## P01665 (Ig kappa chain V-III region PC 7043) in Mus musculus

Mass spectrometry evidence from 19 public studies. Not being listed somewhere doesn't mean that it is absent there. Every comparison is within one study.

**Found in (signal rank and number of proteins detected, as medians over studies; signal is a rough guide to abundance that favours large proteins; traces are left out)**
  blood serum; no. 140 of 840 (3 studies, 140 to 210)
  ascites; no. 280 of 1500 (2 studies, 170 to 400)
  blood plasma; no. 170 of 460 (7 studies, 110 to 260)
  subcutaneous white adipose tissue; no. 2600 of 6900 (2 studies, 2600 to 2700)
  bloodstream-form parasites (Trypanosoma brucei brucei with Mus musculus); no. 2700 of 5300 (1 study)
  colon; no. 4300 of 8200 (2 studies, 4100 to 4500)

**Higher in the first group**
  blood plasma of C57BL/6 (Black) mice | 12 days after Trypanosoma brucei brucei infection vs before infection, in control Black mice | 3.8x (n=3)
  blood plasma of haptoglobin-knockout mice | 12 days after Trypanosoma brucei brucei infection vs before infection, in haptoglobin-knockout mice | 22x (n=3)
  serum of adult male DBA/2 mice | malaria-associated ARDS at 7 days post-infection vs uninfected control | 7.4x (n=4)
  serum of adult male DBA/2 mice | malaria-associated ARDS at 9 days post-infection vs uninfected control | 43x (n=4)
  DTT/ACN-treated serum of adult male DBA/2 mice | malaria-associated ARDS at 7 days post-infection vs uninfected control | 5.7x (n=4)
  DTT/ACN-treated serum of adult male DBA/2 mice | malaria-associated ARDS at 9 days post-infection vs uninfected control | 39x (n=4); this study has 2 more such comparisons

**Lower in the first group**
  primary B cells from mouse lymph nodes | activated vs naive | quantified only in Naive (n=3)
  B cells purified from lymph nodes of adult C57BL/6 mice | anti-IgM + anti-CD40 (40 h) vs naive | 2.6x (n=3)
  B cells purified from lymph nodes of adult C57BL/6 mice | anti-IgM + anti-CD40 + IL-4 (40 h) vs naive | 2.3x (n=3)
  kidney of adult male C57BL/6 mice | sepsis-associated acute kidney injury vs sepsis without kidney injury, both 24 h after LPS | quantified only in sepsis (n=6)

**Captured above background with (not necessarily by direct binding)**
  immunoprecipitates from mouse olfactory bulb extract | anti-α5 IP vs anti-Gria2/3 control IP | 2.7x (n=4)